# AK4 – Adenylate kinase 4, Felis catus

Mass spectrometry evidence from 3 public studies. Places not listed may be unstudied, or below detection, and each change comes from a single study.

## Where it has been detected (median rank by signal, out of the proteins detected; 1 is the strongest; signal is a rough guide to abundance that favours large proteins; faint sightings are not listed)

oocytes; rank 490 of 3200 (1 study)
renal cortex; rank 750 of 2600 (1 study)
renal medulla; rank 730 of 2400 (1 study)
brain; rank 550 of 1300 (1 study)